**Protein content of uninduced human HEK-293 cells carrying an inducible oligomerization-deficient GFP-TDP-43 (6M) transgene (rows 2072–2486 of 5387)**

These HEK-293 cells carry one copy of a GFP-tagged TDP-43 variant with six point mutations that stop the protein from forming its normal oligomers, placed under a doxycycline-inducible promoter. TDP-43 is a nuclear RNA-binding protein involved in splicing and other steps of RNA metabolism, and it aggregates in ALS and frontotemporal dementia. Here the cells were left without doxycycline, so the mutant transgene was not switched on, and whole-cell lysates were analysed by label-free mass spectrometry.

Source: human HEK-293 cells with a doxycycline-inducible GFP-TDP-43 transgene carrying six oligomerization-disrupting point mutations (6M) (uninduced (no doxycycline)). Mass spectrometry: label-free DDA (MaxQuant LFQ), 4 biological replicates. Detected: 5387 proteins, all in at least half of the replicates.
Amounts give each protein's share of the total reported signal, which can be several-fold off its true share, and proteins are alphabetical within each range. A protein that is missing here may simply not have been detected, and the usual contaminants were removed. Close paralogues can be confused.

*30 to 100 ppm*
gene	protein_name
AAMDC	Mth938 domain-containing protein
ABCB10	ATP-binding cassette sub-family B member 10, mitochondrial
ABCB6	ATP-binding cassette sub-family B member 6
ACAA1	3-ketoacyl-CoA thiolase, peroxisomal
ACOT9	Acyl-coenzyme A thioesterase 9, mitochondrial
ADPRS	ADP-ribosylhydrolase ARH3
AK3	GTP:AMP phosphotransferase AK3, mitochondrial
AK6	Adenylate kinase isoenzyme 6
AKT1S1	Proline-rich AKT1 substrate 1
ALDOC	Fructose-bisphosphate aldolase C
AMPD2	AMP deaminase 2
ANAPC5	Anaphase-promoting complex subunit 5
ANAPC7	Anaphase-promoting complex subunit 7
ANKLE2	Ankyrin repeat and LEM domain-containing protein 2
ANKRD17	Ankyrin repeat domain-containing protein 17
ANKZF1	tRNA endonuclease ANKZF1
AP1G1	AP-1 complex subunit gamma-1
AP2A2	AP-2 complex subunit alpha-2
AP3S1	AP-3 complex subunit sigma-1
APOO	MICOS complex subunit MIC26
APPL1	DCC-interacting protein 13-alpha
ARFGAP1	ADP-ribosylation factor GTPase-activating protein 1
ARFIP1	Arfaptin-1
ARHGAP17	Rho GTPase-activating protein 17
ARHGEF1	Rho guanine nucleotide exchange factor 1
ARHGEF2	Rho guanine nucleotide exchange factor 2
ARHGEF7	Rho guanine nucleotide exchange factor 7
ARID4B	AT-rich interactive domain-containing protein 4B
ARL6IP1	ADP-ribosylation factor-like protein 6-interacting protein 1
ARMC6	Armadillo repeat-containing protein 6
ARMT1	Damage-control phosphatase ARMT1
ARPC5	Actin-related protein 2/3 complex subunit 5
ARPC5L	Actin-related protein 2/3 complex subunit 5-like protein
ASPH	Aspartyl/asparaginyl beta-hydroxylase
ASRGL1	Isoaspartyl peptidase/L-asparaginase
ATAD2	ATPase family AAA domain-containing protein 2
ATP5MK	ATP synthase F(0) complex subunit k, mitochondrial
ATP6AP1	V-type proton ATPase subunit S1
ATP6V1E1	V-type proton ATPase subunit E 1
ATPAF1	ATP synthase mitochondrial F1 complex assembly factor 1
BAIAP2L1	BAR/IMD domain-containing adapter protein 2-like 1
BCKDHA	2-oxoisovalerate dehydrogenase subunit alpha, mitochondrial
BCOR	BCL-6 corepressor
BICD2	Protein bicaudal D homolog 2
BID	BH3-interacting domain death agonist
BNIP1	Vesicle transport protein SEC20
BRCC3	Lys-63-specific deubiquitinase BRCC36
BRD2	Bromodomain-containing protein 2
BUB1B	Mitotic checkpoint serine/threonine-protein kinase BUB1 beta
CAB39	Calcium-binding protein 39
CALCOCO2	Calcium-binding and coiled-coil domain-containing protein 2
CAMK2D	Calcium/calmodulin-dependent protein kinase type II subunit delta
CCDC43	Coiled-coil domain-containing protein 43
CCDC71L	Coiled-coil domain-containing protein 71L
CD2BP2	CD2 antigen cytoplasmic tail-binding protein 2
CD47	Leukocyte surface antigen CD47
CD59	CD59 glycoprotein
CD63	CD63 antigen
CDC16	Cell division cycle protein 16 homolog
CDC40	Pre-mRNA-processing factor 17
CDC42BPA	Serine/threonine-protein kinase MRCK alpha
CDK4	Cyclin-dependent kinase 4
CDK5RAP3	CDK5 regulatory subunit-associated protein 3
CDK6	Cyclin-dependent kinase 6
CELF2	CUGBP Elav-like family member 2
CEP290	Centrosomal protein of 290 kDa
CERS2	Ceramide synthase 2
CHAC2	Glutathione-specific gamma-glutamylcyclotransferase 2
CHAF1B	Chromatin assembly factor 1 subunit B
CHD8	Chromodomain-helicase-DNA-binding protein 8
CHTOP	Chromatin target of PRMT1 protein
CKS2	Cyclin-dependent kinases regulatory subunit 2
CLPTM1L	Lipid scramblase CLPTM1L
CMAS	N-acylneuraminate cytidylyltransferase
CMBL	Carboxymethylenebutenolidase homolog
CMSS1	Protein CMSS1
COA7	Cytochrome c oxidase assembly factor 7
COMMD8	COMM domain-containing protein 8
COPS7A	COP9 signalosome complex subunit 7a
CORO7	Coronin-7
CPSF1	Cleavage and polyadenylation specificity factor subunit 1
CPT2	Carnitine O-palmitoyltransferase 2, mitochondrial
CRABP2	Cellular retinoic acid-binding protein 2
CTNNA2	Catenin alpha-2
CTPS2	CTP synthase 2
CTSZ	Cathepsin Z
CUL5	Cullin-5
DCP1A	mRNA-decapping enzyme 1A
DCTN4	Dynactin subunit 4
DCUN1D1	DCN1-like protein 1
DDRGK1	DDRGK domain-containing protein 1
DDX10	Probable ATP-dependent RNA helicase DDX10
DDX51	ATP-dependent RNA helicase DDX51
DEGS1	Sphingolipid delta(4)-desaturase DES1
DHCR7	7-dehydrocholesterol reductase
DHRS7	Dehydrogenase/reductase SDR family member 7
DHX16	Pre-mRNA-splicing factor ATP-dependent RNA helicase DHX16
DHX38	Pre-mRNA-splicing factor ATP-dependent RNA helicase PRP16
DNAJC11	DnaJ homolog subfamily C member 11
DNAJC3	DnaJ homolog subfamily C member 3
DNPEP	Aspartyl aminopeptidase
DOHH	Deoxyhypusine hydroxylase
DPY30	Protein dpy-30 homolog
DUSP3	Dual specificity protein phosphatase 3
EBP	3-beta-hydroxysteroid-Delta(8),Delta(7)-isomerase
ECE1	Endothelin-converting enzyme 1
EGLN1	Egl nine homolog 1
EIF2AK4	eIF-2-alpha kinase GCN2
EIF2B5	Translation initiation factor eIF2B subunit epsilon
ELOA	Elongin-A
ERAL1	GTPase Era, mitochondrial
ERGIC1	Endoplasmic reticulum-Golgi intermediate compartment protein 1
EXOC4	Exocyst complex component 4
EXOC7	Exocyst complex component 7
FANCD2	Fanconi anemia group D2 protein
FDXR	NADPH:adrenodoxin oxidoreductase, mitochondrial
FERMT2	Fermitin family homolog 2
FKBP11	Peptidyl-prolyl cis-trans isomerase FKBP11
FKBP2	Peptidyl-prolyl cis-trans isomerase FKBP2
FLAD1	FAD synthase
FNBP1	Formin-binding protein 1
FOCAD	Focadhesin
FOXK1	Forkhead box protein K1
GABARAPL2	Gamma-aminobutyric acid receptor-associated protein-like 2
GABPA	GA-binding protein alpha chain
GBE1	1,4-alpha-glucan-branching enzyme
GCSH	Glycine cleavage system H protein, mitochondrial
GEMIN2	Gem-associated protein 2
GEMIN6	Gem-associated protein 6
GGPS1	Geranylgeranyl pyrophosphate synthase
GGT3P/GGT2P/GGT1	Putative glutathione hydrolase 3 proenzyme
GINS2	DNA replication complex GINS protein PSF2
GIT1	ARF GTPase-activating protein GIT1
GLDC	Glycine dehydrogenase (decarboxylating), mitochondrial
GLMN	Glomulin
GLRX5	Glutaredoxin-related protein 5, mitochondrial
GLYR1	Cytokine-like nuclear factor N-PAC
GOLGA2	Golgin subfamily A member 2
GOLGA3	Golgin subfamily A member 3
GOLGA4	Golgin subfamily A member 4
GOLIM4	Golgi integral membrane protein 4
GOLPH3	Golgi phosphoprotein 3
GPATCH8	G patch domain-containing protein 8
GPSM1	G-protein-signaling modulator 1
GRAMD1A	Protein Aster-A
GSPT2	Eukaryotic peptide chain release factor GTP-binding subunit ERF3B
GTF2B	Transcription initiation factor IIB
GTF2F1	General transcription factor IIF subunit 1
GTF3C4	General transcription factor 3C polypeptide 4
HAUS6	HAUS augmin-like complex subunit 6
HBS1L	HBS1-like protein
HGH1	Protein HGH1 homolog
HNRNPH2	Heterogeneous nuclear ribonucleoprotein H2
HOOK1	Protein Hook homolog 1
IBA57	Iron-sulfur cluster assembly factor IBA57, mitochondrial
IFT27	Intraflagellar transport protein 27 homolog
IMPA1	Inositol monophosphatase 1
INCENP	Inner centromere protein
INF2	Inverted formin-2
IPO8	Importin-8
IPO9	Importin-9
JMJD6	Bifunctional arginine demethylase and lysyl-hydroxylase JMJD6
KIF20A	Kinesin-like protein KIF20A
KIF20B	Kinesin-like protein KIF20B
KIF2C	Kinesin-like protein KIF2C
KNSTRN	Small kinetochore-associated protein
KNTC1	Kinetochore-associated protein 1
LANCL1	Glutathione S-transferase LANCL1
LEMD3	Inner nuclear membrane protein Man1
LEO1	RNA polymerase-associated protein LEO1
LLGL1	Lethal(2) giant larvae protein homolog 1
LMCD1	LIM and cysteine-rich domains protein 1
LPP	Lipoma-preferred partner
LSM12	Protein LSM12
LSS	Lanosterol synthase
LTN1	E3 ubiquitin-protein ligase listerin
LYRM7	Complex III assembly factor LYRM7
LZIC	Protein LZIC
LZTFL1	Leucine zipper transcription factor-like protein 1
MAD1L1	Mitotic spindle assembly checkpoint protein MAD1
MAK16	Protein MAK16 homolog
MAP2K3	Dual specificity mitogen-activated protein kinase kinase 3
MAP2K4	Dual specificity mitogen-activated protein kinase kinase 4
MAVS	Mitochondrial antiviral-signaling protein
MCAT	Malonyl-CoA-acyl carrier protein transacylase, mitochondrial
MESD	LRP chaperone MESD
METTL2B	tRNA N(3)-cytidine methyltransferase METTL2B
METTL3	N(6)-adenosine-methyltransferase catalytic subunit METTL3
MFAP1	Microfibrillar-associated protein 1
MGMT	Methylated-DNA--protein-cysteine methyltransferase
MIPEP	Mitochondrial intermediate peptidase
MKLN1	Muskelin
MLH1	DNA mismatch repair protein Mlh1
MMUT	Methylmalonyl-CoA mutase, mitochondrial
MPHOSPH6	M-phase phosphoprotein 6
MRPL1	Large ribosomal subunit protein uL1m
MRPL15	Large ribosomal subunit protein uL15m
MRPL41	Large ribosomal subunit protein mL41
MRPL43	Large ribosomal subunit protein mL43
MRPL44	Large ribosomal subunit protein mL44
MRPL47	Large ribosomal subunit protein uL29m
MRPL50	Large ribosomal subunit protein mL50
MRPL58	Large ribosomal subunit protein mL62
MRPL9	Large ribosomal subunit protein bL9m
MRPS10	Small ribosomal subunit protein uS10m
MRPS16	Small ribosomal subunit protein bS16m
MRPS17	Small ribosomal subunit protein uS17m
MRPS18B	Small ribosomal subunit protein mS40
MRPS6	Small ribosomal subunit protein bS6m
MRPS9	Small ribosomal subunit protein uS9m
MSI2	RNA-binding protein Musashi homolog 2
MTOR	Serine/threonine-protein kinase mTOR
MTPAP	Poly(A) RNA polymerase, mitochondrial
MTX1	Metaxin-1
MYH14	Myosin-14
NBN	Nibrin
NCAM1	Neural cell adhesion molecule 1
NCBP3	Nuclear cap-binding protein subunit 3
NCDN	Neurochondrin
NCLN	BOS complex subunit NCLN
NCSTN	Nicastrin
NDC1	Nucleoporin NDC1
NDUFB10	NADH dehydrogenase [ubiquinone] 1 beta subcomplex subunit 10
NDUFB8	NADH dehydrogenase [ubiquinone] 1 beta subcomplex subunit 8, mitochondrial
NDUFS7	NADH dehydrogenase [ubiquinone] iron-sulfur protein 7, mitochondrial
NEK9	Serine/threonine-protein kinase Nek9
NGDN	Neuroguidin
NIBAN2	Protein Niban 2
NIP7	60S ribosome subunit biogenesis protein NIP7 homolog
NOL11	Nucleolar protein 11
NOL7	U3 small nucleolar RNA-associated protein NOL7
NPC2	NPC intracellular cholesterol transporter 2
NSA2	Ribosome biogenesis protein NSA2 homolog
NSRP1	Nuclear speckle splicing regulatory protein 1
NT5C3A	Cytosolic 5'-nucleotidase 3A
NUDCD1	NudC domain-containing protein 1
NUDCD2	NudC domain-containing protein 2
NUDCD3	NudC domain-containing protein 3
NUDT4B/NUDT4	Diphosphoinositol polyphosphate phosphohydrolase NUDT4B
NUDT9	ADP-ribose pyrophosphatase, mitochondrial
NUP85	Nuclear pore complex protein Nup85
NUP88	Nuclear pore complex protein Nup88
NUSAP1	Nucleolar and spindle-associated protein 1
ORC2	Origin recognition complex subunit 2
OSGEP	tRNA N6-adenosine threonylcarbamoyltransferase
OXA1L	Mitochondrial inner membrane protein OXA1L
OXSR1	Serine/threonine-protein kinase OSR1
PALS2	Protein PALS2
PAPSS2	Bifunctional 3'-phosphoadenosine 5'-phosphosulfate synthase 2
PAWR	PRKC apoptosis WT1 regulator protein
PAXBP1	PAX3- and PAX7-binding protein 1
PCDH7	Protocadherin-7
PCYT1A	Choline-phosphate cytidylyltransferase A
PEG10	Retrotransposon-derived protein PEG10
PELP1	Proline-, glutamic acid- and leucine-rich protein 1
PEX1	Peroxisomal ATPase PEX1
PEX14	Peroxisomal membrane protein PEX14
PGP	Glycerol-3-phosphate phosphatase
PHF8	Histone lysine demethylase PHF8
PICALM	Phosphatidylinositol-binding clathrin assembly protein
PIH1D1	PIH1 domain-containing protein 1
PITHD1	PITH domain-containing protein 1
PITPNA	Phosphatidylinositol transfer protein alpha isoform
PKP2	Plakophilin-2
PLOD3	Multifunctional procollagen lysine hydroxylase and glycosyltransferase LH3
PM20D2	Xaa-Arg dipeptidase
POFUT1	GDP-fucose protein O-fucosyltransferase 1
POGLUT3	Protein O-glucosyltransferase 3
POLE	DNA polymerase epsilon catalytic subunit A
POLE3	DNA polymerase epsilon subunit 3
POLR2I	DNA-directed RNA polymerase II subunit RPB9
POLR3F	DNA-directed RNA polymerase III subunit RPC6
PON2	Serum paraoxonase/arylesterase 2
POR	NADPH--cytochrome P450 reductase
PPIE	Peptidyl-prolyl cis-trans isomerase E
PPIG	Peptidyl-prolyl cis-trans isomerase G
PPIL3	Peptidyl-prolyl cis-trans isomerase-like 3
PPP1R2/PPP1R2B	Protein phosphatase inhibitor 2
PPP1R8	Nuclear inhibitor of protein phosphatase 1
PPP3CA	Protein phosphatase 3 catalytic subunit alpha
PPWD1	Peptidylprolyl isomerase domain and WD repeat-containing protein 1
PQBP1	Polyglutamine-binding protein 1
PREB	Guanine nucleotide-exchange factor SEC12
PRKAB1	5'-AMP-activated protein kinase subunit beta-1
PRKAR1A	cAMP-dependent protein kinase type I-alpha regulatory subunit
PRKRA	Interferon-inducible double-stranded RNA-dependent protein kinase activator A
PRP4K	Serine/threonine-protein kinase PRP4 homolog
PRPF38A	Pre-mRNA-splicing factor 38A
PRPSAP1	Phosphoribosyl pyrophosphate synthase-associated protein 1
PRRC1	Protein PRRC1
PTGES2	Prostaglandin E synthase 2
PTRH2	Peptidyl-tRNA hydrolase 2, mitochondrial
QRICH1	Transcriptional regulator QRICH1
RAB1B	Ras-related protein Rab-1B
RAB6A	Ras-related protein Rab-6A
RABEP1	Rab GTPase-binding effector protein 1
RAD18	E3 ubiquitin-protein ligase RAD18
RANBP3	Ran-binding protein 3
RAP1GDS1	Rap1 GTPase-GDP dissociation stimulator 1
RAVER1	Ribonucleoprotein PTB-binding 1
RBBP9	Serine hydrolase RBBP9
RBM12B	RNA-binding protein 12B
RBM15	RNA-binding protein 15
RBMS1	RNA-binding motif, single-stranded-interacting protein 1
RCOR1	REST corepressor 1
RDH11	Retinol dehydrogenase 11
RMDN1	Regulator of microtubule dynamics protein 1
RNF126	E3 ubiquitin-protein ligase RNF126
RNGTT	mRNA-capping enzyme
RNMT	mRNA cap guanine-N(7) methyltransferase
RPRD2	Regulation of nuclear pre-mRNA domain-containing protein 2
RRP8	Ribosomal RNA-processing protein 8
RRP9	U3 small nucleolar RNA-interacting protein 2
RSF1	Remodeling and spacing factor 1
RTN4	Reticulon-4
RUFY1	RUN and FYVE domain-containing protein 1
SACM1L	Phosphatidylinositol-3-phosphatase SAC1
SAP30BP	SAP30-binding protein
SARM1	NAD(+) hydrolase SARM1
SCAF4	SR-related and CTD-associated factor 4
SCARB2	Lysosome membrane protein 2
SCYL1	N-terminal kinase-like protein
SCYL2	SCY1-like protein 2
SDE2	Splicing regulator SDE2
SEC23A	Protein transport protein Sec23A
SEC24D	Protein transport protein Sec24D
SEC62	Translocation protein SEC62
SERPINB6	Serpin B6
SF3B5	Splicing factor 3B subunit 5
SFSWAP	Splicing factor, suppressor of white-apricot homolog
SFXN4	Sideroflexin-4
SGPL1	Sphingosine-1-phosphate lyase 1
SIRT1	NAD-dependent protein deacetylase sirtuin-1
SKA3	Spindle and kinetochore-associated protein 3
SLC25A22	Mitochondrial glutamate carrier 1
SLC27A4	Long-chain fatty acid transport protein 4
SMARCB1	SWI/SNF-related matrix-associated actin-dependent regulator of chromatin subfamily B member 1
SMARCE1	SWI/SNF-related matrix-associated actin-dependent regulator of chromatin subfamily E member 1
SMN1	Survival motor neuron protein
SNRPE	Small nuclear ribonucleoprotein E
SNRPF	Small nuclear ribonucleoprotein F
SNX9	Sorting nexin-9
SPAG5	Sperm-associated antigen 5
SPC24	Kinetochore protein Spc24
SPR	Sepiapterin reductase
SRPK2	SRSF protein kinase 2
STAT3	Signal transducer and activator of transcription 3
STRN	Striatin
STX18	Syntaxin-18
STXBP3	Syntaxin-binding protein 3
SUMO3	Small ubiquitin-related modifier 3
SYNJ2BP	Synaptojanin-2-binding protein
TATDN1	Deoxyribonuclease TATDN1
TBC1D13	TBC1 domain family member 13
TBC1D15	TBC1 domain family member 15
TBL2	Transducin beta-like protein 2
TBRG4	FAST kinase domain-containing protein 4
TFCP2	Alpha-globin transcription factor CP2
THOC5	THO complex subunit 5
THYN1	Thymocyte nuclear protein 1
TIMELESS	Protein timeless homolog
TIMM8B	Mitochondrial import inner membrane translocase subunit Tim8 B
TIMM9	Mitochondrial import inner membrane translocase subunit Tim9
TJP2	Tight junction protein 2
TKFC	Triokinase/FMN cyclase
TMEM109	Voltage-gated monoatomic cation channel TMEM109
TMEM205	Transmembrane protein 205
TMEM214	Transmembrane protein 214
TMF1	TATA element modulatory factor
TOE1	Target of EGR1 protein 1
TOMM20	Mitochondrial import receptor subunit TOM20 homolog
TOPBP1	DNA topoisomerase 2-binding protein 1
TP53	Cellular tumor antigen p53
TP53RK	EKC/KEOPS complex subunit TP53RK
TRMT1	tRNA (guanine(26)-N(2))-dimethyltransferase
TRMT5	tRNA (guanine(37)-N(1))-methyltransferase
TRRAP	Transformation/transcription domain-associated protein
TSG101	Tumor susceptibility gene 101 protein
TSR2	Pre-rRNA-processing protein TSR2 homolog
TXNRD2	Thioredoxin reductase 2, mitochondrial
UBA5	Ubiquitin-like modifier-activating enzyme 5
UBE2G1	Ubiquitin-conjugating enzyme E2 G1
UBE2G2	Ubiquitin-conjugating enzyme E2 G2
UBE2V2	Ubiquitin-conjugating enzyme E2 variant 2
UBE2Z	Ubiquitin-conjugating enzyme E2 Z
UBFD1	Ubiquitin domain-containing protein UBFD1
UBL4A	Ubiquitin-like protein 4A
UBL7	Ubiquitin-like protein 7
UBXN1	UBX domain-containing protein 1
UNC119B	Protein unc-119 homolog B
URB1	Nucleolar pre-ribosomal-associated protein 1
URI1	Unconventional prefoldin RPB5 interactor 1
USP16	Ubiquitin carboxyl-terminal hydrolase 16
USP24	Ubiquitin carboxyl-terminal hydrolase 24
USP47	Ubiquitin carboxyl-terminal hydrolase 47
USP48	Ubiquitin carboxyl-terminal hydrolase 48
UTP4	U3 small nucleolar RNA-associated protein 4 homolog
UTP6	U3 small nucleolar RNA-associated protein 6 homolog
VAMP8	Vesicle-associated membrane protein 8
VIRMA	Protein virilizer homolog
VPS4B	Vacuolar protein sorting-associated protein 4B
WASHC2A/WASHC2C	WASH complex subunit 2A
WDHD1	WD repeat and HMG-box DNA-binding protein 1
WDR26	WD repeat-containing protein 26
WDR46	WD repeat-containing protein 46
WDR74	WD repeat-containing protein 74
WDR75	WD repeat-containing protein 75
YTHDF3	YTH domain-containing family protein 3
ZC3H18	Zinc finger CCCH domain-containing protein 18
ZFYVE16	Zinc finger FYVE domain-containing protein 16
ZMYM2	Zinc finger MYM-type protein 2
ZMYM4	Zinc finger MYM-type protein 4
ZNF428	Zinc finger protein 428
ZNF622	Cytoplasmic 60S subunit biogenesis factor ZNF622
ZNF711	Zinc finger protein 711